# Fibrinogen C domain-containing protein 1 (Fibcd1) in Mus musculus [A2AV25]

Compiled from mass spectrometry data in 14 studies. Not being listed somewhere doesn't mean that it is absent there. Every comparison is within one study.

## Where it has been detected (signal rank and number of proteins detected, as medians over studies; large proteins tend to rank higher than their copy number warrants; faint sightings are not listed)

* hippocampus — no. 3400 of 5900 (10 studies, middle half 3000 to 3700)
* brain — no. 4200 of 7100 (2 studies, 2100 to 6200)
* cerebral cortex — no. 5200 of 8600 (1 study)
* hippocampal neurons — no. 5100 of 8000 (1 study)

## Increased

* hippocampus of 10-week-old male mice | CMTR1 conditional knockout (Emx1-Cre) vs wild type | 1.4x (n=4)